## TGGT1_267740 – Transmembrane protein, Toxoplasma gondii

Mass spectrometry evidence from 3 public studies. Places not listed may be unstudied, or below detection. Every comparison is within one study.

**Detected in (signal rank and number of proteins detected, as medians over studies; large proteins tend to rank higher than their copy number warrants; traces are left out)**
  cultured cells  no. 1200 of 2600 (1 study)
  tachyzoites  no. 2300 of 5300 (1 study)

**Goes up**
  1% oxygen vs 21% oxygen, in parasites with RNA-binding-deficient TgPRO mutant — Toxoplasma gondii tachyzoites (RH dKU80 background) complemented with TgPRO, grown in human fibroblasts and isolated — 1.4x (n=3)